Title: Rhodotorula toruloides RHTO_02385 (Peroxiredoxin Q/BCP)

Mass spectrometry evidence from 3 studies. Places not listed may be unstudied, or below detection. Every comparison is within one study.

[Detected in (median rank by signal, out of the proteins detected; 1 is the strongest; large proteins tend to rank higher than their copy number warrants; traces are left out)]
cultured cells | #720 of 2800 (3 studies, 480 to 960)

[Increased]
xylose vs glucose as sole carbon source [Rhodotorula toruloides CBS 14 cells grown in batch bioreactor cultures under nitrogen limitation]: 1.7-fold (n=3)
120 h stationary phase vs 48 h exponential phase [Rhodotorula toruloides cells grown on xylose in batch bioreactors]: 1.6-fold (n=3)
168 h late stationary phase vs 48 h exponential phase [Rhodotorula toruloides cells grown on xylose in batch bioreactors]: 1.5-fold (n=3)